**proline--tRNA ligase (PARS2), Sus scrofa**

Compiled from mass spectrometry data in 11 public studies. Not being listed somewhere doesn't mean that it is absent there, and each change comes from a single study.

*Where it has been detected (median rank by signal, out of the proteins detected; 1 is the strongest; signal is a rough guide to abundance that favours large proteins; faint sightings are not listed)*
- oocytes — no. 370 of 1700 (1 study)
- anterior pituitary cells — no. 2300 of 6400 (1 study)
- left ventricle — no. 2200 of 5000 (1 study)
- left atrium — no. 2400 of 5200 (1 study)
- right ventricle — no. 2400 of 5000 (1 study)
- right atrium — no. 2400 of 5200 (1 study)
- granulosa cells — no. 2400 of 4300 (1 study)
- longissimus dorsi muscle — no. 2700 of 5100 (1 study)
- liver — no. 2900 of 5600 (1 study)
- caudate nucleus — no. 2900 of 5100 (1 study)
- endometrium — no. 3300 of 5100 (1 study)
- pancreatic ductal organoids — no. 4300 of 8300 (1 study)
- lung — no. 4000 of 6100 (1 study)
- pancreas — no. 4600 of 6900 (1 study)